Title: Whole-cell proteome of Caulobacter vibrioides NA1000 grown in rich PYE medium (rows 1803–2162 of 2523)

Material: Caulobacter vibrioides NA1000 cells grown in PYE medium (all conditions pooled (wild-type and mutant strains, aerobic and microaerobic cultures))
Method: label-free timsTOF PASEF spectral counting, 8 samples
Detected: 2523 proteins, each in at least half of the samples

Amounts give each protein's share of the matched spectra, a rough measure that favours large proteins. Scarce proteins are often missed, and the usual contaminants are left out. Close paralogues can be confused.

gene	description	share (ppm)	detected_in
B7Z12_08035	MarR family transcriptional regulator	91	8/8
CA606_02620	GNAT family N-acetyltransferase	90	8/8
CA606_04535	KR domain-containing protein	90	8/8
corA	Magnesium transport protein CorA	90	8/8
B7Z12_14295	Uncharacterized protein	90	8/8
CA606_17240	DUF2807 domain-containing protein	90	8/8
CA606_11770	TonB-dependent receptor	90	8/8
CA606_03750	BlaI/MecI/CopY family transcriptional regulator	90	8/8
ctaG	Cytochrome c oxidase assembly protein CtaG	90	8/8
flaZ	FLAZ protein	90	8/8
CA606_01460	Heme lyase CcmF/NrfE family subunit	90	8/8
II.1	DUF1153 domain-containing protein	90	7/8
CA606_18625	Lrp/AsnC family transcriptional regulator	90	8/8
CA606_10965	Porin	89	8/8
CA606_08720	TetR family transcriptional regulator	89	8/8
CA606_11815	GGDEF domain-containing protein	89	7/8
B7Z12_07095	Diguanylate phosphodiesterase	88	8/8
B7Z12_17055	17 kDa surface antigen	88	8/8
CA606_05005	Lipoprotein	88	8/8
CA606_15775	PadR family transcriptional regulator	88	8/8
moaA	GTP 3',8-cyclase	88	8/8
CA606_17395	Patatin-like phospholipase family protein	88	8/8
B7Z12_07230	DNA mismatch repair protein MutT	88	8/8
CA606_07715	YdhG-like domain-containing protein	87	8/8
CA606_01120	Aerotolerance regulator N-terminal domain-containing protein	87	8/8
B7Z12_11570	DSBA-like thioredoxin domain-containing protein	87	8/8
CA606_02790	DUF924 domain-containing protein	87	8/8
B7Z12_04120	Acetylglutamate kinase	86	8/8
B7Z12_07705	Transcriptional regulator	86	8/8
CA606_05505	FAD assembly factor SdhE	86	8/8
B7Z12_13715	MerR family transcriptional regulator	86	8/8
CA606_01410	Type II toxin-antitoxin system HipA family toxin	86	8/8
B7Z12_05735	TonB-dependent receptor	86	8/8
CA606_07440	DNA-binding response regulator	86	8/8
CA606_01955	Class I SAM-dependent methyltransferase	86	8/8
CA606_16400	FAA hydrolase family protein	86	8/8
CA606_01980	DUF4013 domain-containing protein	86	8/8
CA606_06140	Uncharacterized protein	86	8/8
B7Z12_14120	Chemotaxis protein CheX	86	8/8
CA606_00405	Protein-tyrosine-phosphatase	86	8/8
B7Z12_12590	Methyltransferase type 11	86	8/8
CA606_16285	Heat-shock protein Hsp20	86	8/8
B7Z12_06050	UPF0301 protein B7Z12_06050	86	8/8
B7Z12_01410	Peptidase	86	7/8
CA606_05365	Penicillin-binding protein 1A	85	8/8
CA606_11330	Chemoreceptor zinc-binding domain-containing protein	85	4/8
CA606_14810	Amidohydrolase	85	8/8
B7Z12_00830	Magnesium/cobalt efflux protein	85	8/8
B7Z12_20070	Hydroxyacid dehydrogenase	85	8/8
B7Z12_07785	TonB-dependent receptor	85	8/8
CA606_02165	histidine kinase	85	8/8
CA606_13480	DUF721 domain-containing protein	85	8/8
B7Z12_13825	Cell division protein	85	8/8
ruvC	Crossover junction endodeoxyribonuclease RuvC	85	8/8
CA606_19750	DUF885 domain-containing protein	84	6/8
CA606_18220	Bacteriophage tail tape measure N-terminal domain-containing protein	84	8/8
CA606_15475	Uncharacterized protein	84	8/8
arsC	Arsenate reductase	84	8/8
CA606_00390	Acyltransferase	84	8/8
CA606_11445	Fumarylacetoacetate hydrolase	84	8/8
CA606_05645	DUF2939 domain-containing protein	84	8/8
CA606_18655	DUF962 domain-containing protein	84	8/8
CA606_07500	Do family serine endopeptidase	83	8/8
CA606_05420	ADP-ribosylation/crystallin J1	83	8/8
CA606_01725	Uncharacterized protein	83	8/8
rnhB	Ribonuclease HII	83	8/8
fdhD	Sulfur carrier protein FdhD	83	8/8
B7Z12_10605	NUDIX hydrolase	83	8/8
B7Z12_13370	histidine kinase	83	8/8
nnrD	Bifunctional NAD(P)H-hydrate repair enzyme	82	8/8
CA606_08045	TetR/AcrR family transcriptional regulator	82	8/8
B7Z12_05675	glutathione transferase	82	8/8
B7Z12_04385	DUF4440 domain-containing protein	82	8/8
CA606_13610	MipA/OmpV family protein	82	8/8
CA606_13640	DUF484 domain-containing protein	82	4/8
B7Z12_11345	Uncharacterized protein	82	8/8
CA606_06845	ABC transporter ATP-binding protein/permease	81	8/8
rsmA	Ribosomal RNA small subunit methyltransferase A	81	8/8
B7Z12_13655	DUF2155 domain-containing protein	81	8/8
B7Z12_03980	DUF3576 domain-containing protein	81	8/8
CA606_05405	Rrf2 family transcriptional regulator	81	8/8
CA606_11405	ComF family protein	81	5/8
B7Z12_04200	SAM-dependent methyltransferase	80	8/8
CA606_09280	Long-chain-acyl-CoA synthetase	80	8/8
CA606_05455	1-acyl-sn-glycerol-3-phosphate acyltransferase	80	8/8
B7Z12_14045	AsnC family transcriptional regulator	80	8/8
B7Z12_14370	Inner membrane protein YccF	80	8/8
B7Z12_10090	Acyl carrier protein	80	8/8
B7Z12_00540	Glyoxalase family protein	80	8/8
ccmC	Heme exporter protein C	79	8/8
CA606_10830	N-acetyltransferase	79	8/8
tatB	Sec-independent protein translocase protein TatB	79	8/8
B7Z12_10985	LysR family transcriptional regulator	79	8/8
grxC	Glutaredoxin	78	8/8
B7Z12_02390	Hemolysin secretion protein D	78	8/8
lpxB	Lipid-A-disaccharide synthase	78	8/8
CA606_13340	N-acetyltransferase	78	8/8
CA606_18935	DUF1295 domain-containing protein	78	8/8
CA606_17950	Class I SAM-dependent methyltransferase	78	8/8
CA606_11810	RNA-binding S4 domain-containing protein	78	8/8
B7Z12_06020	DUF983 domain-containing protein	78	8/8
CA606_19360	Trimethylamine monooxygenase	78	4/8
dhmA	Haloalkane dehalogenase	77	8/8
CA606_18855	Amidohydrolase family protein	77	6/8
secE	Protein translocase subunit SecE	77	8/8
rsmG	Ribosomal RNA small subunit methyltransferase G	77	8/8
CA606_09090	Endonuclease III	76	7/8
CA606_14925	D-xylose 1-dehydrogenase	76	7/8
CA606_08270	Sugar MFS transporter	76	8/8
CA606_13330	N-acetyltransferase	76	6/8
CA606_02315	TonB-dependent receptor	76	8/8
pgsA	CDP-diacylglycerol--glycerol-3-phosphate 3-phosphatidyltransferase	76	8/8
CA606_16065	Alpha/beta hydrolase	76	8/8
tatC	Sec-independent protein translocase protein TatC	76	8/8
B7Z12_11250	MBL fold metallo-hydrolase	76	8/8
B7Z12_19835	Uncharacterized protein	76	7/8
cydB	Cytochrome d ubiquinol oxidase subunit II	76	8/8
B7Z12_09690	Methyltransferase	76	8/8
CA606_02380	beta-glucosidase	75	5/8
CA606_11655	Uncharacterized protein	75	8/8
CA606_17815	SRPBCC domain-containing protein	75	8/8
CA606_12305	Phospholipase D	75	7/8
rlmJ	Ribosomal RNA large subunit methyltransferase J	75	8/8
CA606_12455	3-methylmercaptopropionyl-CoA ligase	75	8/8
CA606_16325	Insulinase family protein	75	8/8
CA606_05230	Class I SAM-dependent methyltransferase	75	8/8
B7Z12_13490	chorismate mutase	74	8/8
purE	N5-carboxyaminoimidazole ribonucleotide mutase	74	8/8
CA606_13410	YciI family protein	74	8/8
B7Z12_09060	Amidase	74	7/8
CA606_15585	Alpha/beta hydrolase	74	8/8
B7Z12_11720	Preprotein translocase subunit SecA	74	7/8
CA606_03455	Segregation and condensation protein A	74	8/8
B7Z12_17610	NADPH--hemoprotein reductase	74	8/8
B7Z12_01755	Glutathione hydrolase proenzyme	74	8/8
CA606_03805	TonB-dependent siderophore receptor	74	8/8
B7Z12_02095	HEAT repeat domain-containing protein	74	8/8
CA606_09310	Phosphoglycolate phosphatase	74	8/8
B7Z12_03460	TonB-dependent receptor	73	8/8
CA606_00880	Uncharacterized protein	73	8/8
B7Z12_10790	Iron dicitrate transport regulator FecR	73	8/8
B7Z12_02140	Cysteine desufuration protein SufE	73	8/8
CA606_00495	Type II secretion system F family protein	73	8/8
CA606_00240	TonB-dependent receptor	73	8/8
CA606_17775	Pseudouridine synthase	73	8/8
CA606_16965	DUF1330 domain-containing protein	73	7/8
CA606_10175	MFS transporter	73	8/8
CA606_08090	LPS export ABC transporter periplasmic protein LptC	73	8/8
B7Z12_07930	NAD/FAD-binding protein	73	8/8
B7Z12_17875	acetyl-CoA C-acyltransferase	73	8/8
B7Z12_09190	Galactose 1-dehydrogenase	73	8/8
B7Z12_02855	YggT family protein	73	8/8
CA606_01110	Carboxypeptidase regulatory-like domain-containing protein	73	8/8
B7Z12_04320	Type II secretion system core protein G	73	8/8
CA606_07770	Bcr/CflA family efflux transporter	73	8/8
B7Z12_14935	Carbohydrate kinase PfkB domain-containing protein	73	8/8
CA606_12275	Dihydroorotate dehydrogenase (quinone)	73	8/8
CA606_16945	Methyl-accepting chemotaxis protein	73	8/8
CA606_02905	PaaI family thioesterase	72	8/8
dinB	DNA polymerase IV	72	8/8
CA606_08780	Zinc finger/thioredoxin putative domain-containing protein	72	8/8
B7Z12_08180	6-carboxy-5,6,7,8-tetrahydropterin synthase	72	8/8
CA606_09835	Acyl-CoA thioesterase	72	8/8
CA606_09595	Uncharacterized protein	72	8/8
B7Z12_12415	Cell surface protein	72	7/8
B7Z12_11910	DUF3617 domain-containing protein	72	8/8
B7Z12_01380	Glyoxalase	72	8/8
CA606_19490	Alpha-glucosidase	72	5/8
CA606_11845	Peptidase S41	71	7/8
CA606_01910	Polyisoprenoid-binding protein	71	8/8
CA606_15065	Rieske (2Fe-2S) protein	71	8/8
B7Z12_11155	Serine protease	71	8/8
CA606_04530	PAS domain S-box protein	71	8/8
CA606_10045	DUF1570 domain-containing protein	71	4/8
CA606_19370	Dioxygenase	71	8/8
CA606_03110	N-acetyltransferase	71	8/8
CA606_11585	NnrU family protein	71	8/8
CA606_09585	DUF2948 domain-containing protein	70	8/8
CA606_09155	Alpha-glucosidase	70	8/8
B7Z12_04405	Xanthine dehydrogenase molybdopterin binding subunit	70	8/8
CA606_13710	TonB-dependent receptor	70	8/8
B7Z12_10480	Peptidase M20	70	8/8
CA606_13860	DUF4170 domain-containing protein	70	8/8
CA606_19145	D-xylose 1-dehydrogenase	70	8/8
CA606_14165	Putative pterin-4-alpha-carbinolamine dehydratase	70	8/8
CA606_02525	Uncharacterized protein	70	8/8
CA606_12915	UPF0260 protein CA606_12915	69	8/8
B7Z12_00505	DUF4153 domain-containing protein	69	8/8
CA606_16490	Uncharacterized protein	69	7/8
B7Z12_03440	Oxidoreductase	69	8/8
B7Z12_08400	Flagellar basal-body rod protein FlgG	69	7/8
CA606_00230	Lysozyme inhibitor LprI family protein	69	8/8
B7Z12_18785	Proline hydroxylase	68	8/8
CA606_08155	LptF/LptG family permease	68	8/8
CA606_19440	2-dehydro-3-deoxygalactonokinase	68	8/8
B7Z12_09630	Uncharacterized protein	68	8/8
CA606_13370	Enoyl-CoA hydratase	68	8/8
CA606_08580	DUF805 domain-containing protein	68	8/8
CA606_10800	OsmC family peroxiredoxin	67	8/8
B7Z12_02285	Uncharacterized protein	67	8/8
B7Z12_16625	Acyl-CoA dehydrogenase	67	8/8
B7Z12_00035	CusA/CzcA family heavy metal efflux RND transporter	67	7/8
CA606_16770	Potassium transporter TrkA	67	8/8
CA606_04380	Sugar phosphate isomerase/epimerase	67	4/8
CA606_19075	Serine hydrolase	67	8/8
CA606_11850	RNA polymerase sigma factor	66	8/8
B7Z12_14100	Trigger factor	66	8/8
B7Z12_01895	Proline iminopeptidase	66	8/8
uppP	Undecaprenyl-diphosphatase	66	8/8
B7Z12_04665	ornithine decarboxylase	66	4/8
CA606_03630	Mannitol dehydrogenase family protein	66	8/8
CA606_16355	Bifunctional regulator KidO	66	4/8
B7Z12_01655	Acetyltransferase	66	8/8
B7Z12_18480	Gamma carbonic anhydrase family protein	66	8/8
CA606_08990	Alpha/beta hydrolase	66	8/8
B7Z12_12660	2-keto-4-pentenoate hydratase	66	6/8
CA606_12765	5-formyltetrahydrofolate cyclo-ligase	65	8/8
B7Z12_14195	Adenylate cyclase	65	8/8
CA606_01245	Beta-galactosidase	65	7/8
CA606_05085	Lipoprotein-releasing ABC transporter permease subunit	65	8/8
B7Z12_15305	Outer membrane lipoprotein carrier protein LolA	65	8/8
mutL	DNA mismatch repair protein MutL	65	8/8
B7Z12_13110	DUF3253 domain-containing protein	64	7/8
aat	Leucyl/phenylalanyl-tRNA--protein transferase	64	7/8
B7Z12_02720	Uncharacterized protein	64	8/8
CA606_18910	Polyhydroxyalkanoic acid system protein	64	8/8
CA606_17290	SURF1-like protein	64	8/8
CA606_01690	GNAT family N-acetyltransferase	64	6/8
B7Z12_06285	Phosphoglycerate kinase	63	8/8
CA606_15385	Nucleoside triphosphate pyrophosphatase	63	8/8
B7Z12_13635	Pentapeptide repeat-containing protein	63	8/8
lpxK	Tetraacyldisaccharide 4'-kinase	63	7/8
B7Z12_12705	TonB-dependent receptor	63	8/8
A0A258D8U7	Transcriptional regulator	62	8/8
CA606_16960	Amidohydrolase	62	5/8
CA606_16975	Methanol dehydrogenase	62	8/8
CA606_17150	Methyltransferase	62	8/8
CA606_14690	histidine kinase	62	7/8
CA606_02835	tRNA1(Val) (Adenine(37)-N6)-methyltransferase	62	8/8
B7Z12_06015	cytochrome-c oxidase	62	7/8
CA606_00810	Glycosyltransferase	62	8/8
B7Z12_01870	TerC family protein	62	8/8
CA606_08730	Transcriptional regulator	61	8/8
CA606_12925	Aspartate/glutamate racemase family protein	61	8/8
CA606_08065	Formylglycine-generating enzyme family protein	61	5/8
CA606_11185	Serine hydrolase	61	4/8
B7Z12_20735	Acyl-CoA thioesterase	61	8/8
B7Z12_10450	Preprotein translocase subunit SecA	61	8/8
B7Z12_14925	Putative membrane protein insertion efficiency factor	61	8/8
CA606_13735	DNA-binding response regulator	61	8/8
CA606_14635	Transcriptional regulator	60	8/8
CA606_12440	Type II toxin-antitoxin system HicB family antitoxin	60	8/8
B7Z12_19935	Uncharacterized protein	60	8/8
B7Z12_09705	Peptidase M20	60	7/8
CA606_02740	Uncharacterized protein	60	8/8
gspF	General secretion pathway protein F	60	8/8
B7Z12_20730	GNAT family N-acetyltransferase	60	7/8
carA	Carbamoyl phosphate synthase small chain	60	8/8
CA606_06110	FadR family transcriptional regulator	59	7/8
B7Z12_10310	FAD-dependent oxidoreductase	59	8/8
lgt	Phosphatidylglycerol--prolipoprotein diacylglyceryl transferase	59	7/8
CA606_13995	Cell surface protein	59	7/8
rsmH	Ribosomal RNA small subunit methyltransferase H	59	8/8
CA606_11565	Ferrous iron transport protein A	59	8/8
B7Z12_17940	TetR family transcriptional regulator	59	8/8
CA606_06560	Ubiquinol-cytochrome C reductase	59	8/8
B7Z12_02980	Mannose-1-phosphate guanylyltransferase	59	8/8
CA606_01795	Rrf2 family transcriptional regulator	59	8/8
B7Z12_11635	RNA pseudouridine synthase	59	8/8
B7Z12_01325	DNA-binding protein	59	6/8
CA606_06770	Class I SAM-dependent methyltransferase	59	8/8
B7Z12_06815	DUF4139 domain-containing protein	59	8/8
B7Z12_14125	Chemotaxis protein	59	7/8
B7Z12_14815	Nuclear transport factor 2 family protein	58	4/8
flgH	Flagellar L-ring protein	58	7/8
B7Z12_09075	DUF1489 domain-containing protein	58	7/8
CA606_01080	Alcohol dehydrogenase	58	8/8
wbqP	WbqP	58	8/8
CA606_04670	histidine kinase	58	8/8
CA606_13145	HAD family phosphatase	58	8/8
B7Z12_09715	MFS transporter	58	7/8
CA606_16805	Serine hydrolase	58	4/8
hisI	Phosphoribosyl-AMP cyclohydrolase	58	8/8
B7Z12_17590	Uncharacterized protein	58	7/8
CA606_18025	Glycosyltransferase	58	7/8
B7Z12_10120	Tryptophan halogenase	58	8/8
CA606_13850	TldD/PmbA family protein	58	8/8
CA606_09820	BolA family transcriptional regulator	57	8/8
B7Z12_08430	Enoyl-CoA hydratase	57	7/8
CA606_14650	Glutathione S-transferase	57	8/8
CA606_06750	Radical SAM protein	57	4/8
CA606_10200	Uncharacterized protein	57	4/8
CA606_04340	LysR family transcriptional regulator	57	7/8
CA606_16455	Diacylglycerol kinase	57	8/8
B7Z12_07635	Toluene tolerance protein	56	8/8
B7Z12_01105	Molybdopterin synthase catalytic subunit	56	8/8
B7Z12_01665	DUF1232 domain-containing protein	56	8/8
CA606_19465	LysR family transcriptional regulator	56	8/8
trmL	tRNA (cytidine(34)-2'-O)-methyltransferase	56	8/8
CA606_04285	DNA-binding response regulator	56	8/8
CA606_13285	Fasciclin domain-containing protein	56	8/8
B7Z12_14555	Cytokinin riboside 5'-monophosphate phosphoribohydrolase	56	6/8
CA606_07390	Superoxide dismutase	56	7/8
yacG	DNA gyrase inhibitor YacG	56	8/8
CA606_08630	MarR family transcriptional regulator	56	8/8
CA606_04635	Class I SAM-dependent methyltransferase	56	8/8
B7Z12_09525	Exopolysaccharide biosynthesis protein	56	8/8
B7Z12_16910	DUF3126 domain-containing protein	56	8/8
CA606_05615	Glycosyl hydrolase	56	8/8
flbH	Basal-body rod modification protein FlgD	56	5/8
B7Z12_11370	Uncharacterized protein	56	7/8
B7Z12_16415	Glycerophosphoryl diester phosphodiesterase membrane domain-containing protein	56	8/8
B7Z12_04965	S9 family peptidase	55	8/8
xerD	Tyrosine recombinase XerD	55	7/8
CA606_11640	TraB/GumN family protein	55	6/8
B7Z12_06365	TetR family transcriptional regulator	55	7/8
CA606_15620	protein O-GlcNAc transferase	55	8/8
B7Z12_03365	Peptidase M20	55	8/8
CA606_15940	Uncharacterized protein	55	8/8
CA606_00200	Cytochrome P450	55	8/8
fliN	Flagellar motor switch protein FliN	55	8/8
CA606_13805	N-acetyltransferase	55	8/8
CA606_03700	Cation:proton antiporter	55	8/8
CA606_12610	acetyl-CoA carboxylase	55	7/8
CA606_03185	Magnesium transporter MgtE intracellular domain-containing protein	55	4/8
CA606_06010	Uncharacterized protein	55	8/8
CA606_05915	Flagellin	55	8/8
B7Z12_18495	Tryptophan halogenase	54	7/8
CA606_08180	DNA-binding response regulator	54	8/8
B7Z12_01920	Thioesterase	54	8/8
CA606_19545	EF-P lysine aminoacylase GenX	54	8/8
CA606_10225	UPF0114 protein CA606_10225	54	8/8
CA606_13265	NUDIX domain-containing protein	54	7/8
CA606_19055	DUF2855 domain-containing protein	54	8/8
B7Z12_14820	Glutathione transferase GstA	54	8/8
CA606_04020	Amidohydrolase	53	6/8
B7Z12_12565	DUF4908 domain-containing protein	53	8/8
ruvA	Holliday junction branch migration complex subunit RuvA	53	8/8
CA606_18840	Sulfotransferase family protein	53	8/8
CA606_14370	OmpA family protein	53	8/8
A0A258D8H8	Glutathione S-transferase	53	8/8
B7Z12_09205	TonB-dependent receptor	53	7/8
CA606_13880	Cation transporter	53	8/8
B7Z12_17220	Polymerase	53	8/8
CA606_13300	DUF4870 domain-containing protein	53	8/8
B7Z12_19755	fructokinase	53	6/8
B7Z12_17490	Serine protease	53	7/8
B7Z12_19045	DNA 3'-5' helicase	53	8/8
bioA	Adenosylmethionine-8-amino-7-oxononanoate aminotransferase	53	8/8
B7Z12_19515	FAD-containing monooxygenase EthA	53	8/8
B7Z12_08875	Serine kinase	52	8/8
CA606_04165	Peptidyl-prolyl cis-trans isomerase	52	5/8
B7Z12_16600	Short-chain dehydrogenase	52	5/8
B7Z12_12955	Protein-tyrosine-phosphatase	52	8/8
B7Z12_05255	Probable branched-chain-amino-acid aminotransferase	52	8/8
CA606_13515	ATP synthase protein I	52	6/8
acpS	Holo-[acyl-carrier-protein] synthase	52	8/8
B7Z12_02750	DUF465 domain-containing protein	52	8/8
CA606_13885	3-deoxy-D-manno-octulosonic acid transferase	52	8/8
CA606_04930	Luciferase-like monooxygenase	52	8/8